**23-bisphosphoglycerate-independent phosphoglycerate mutase 1 (C0HHU2) in Zea mays**

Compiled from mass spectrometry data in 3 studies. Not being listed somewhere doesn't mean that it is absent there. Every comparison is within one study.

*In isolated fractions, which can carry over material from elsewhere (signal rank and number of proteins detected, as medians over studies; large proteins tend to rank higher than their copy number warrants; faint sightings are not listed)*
- leaf, depleted of abundant proteins; rank 65 of 2100 (1 study)
- root apoplast, apoplastic fluid; rank 79 of 1200 (1 study)
- root, soluble fraction; rank 120 of 1100 (1 study)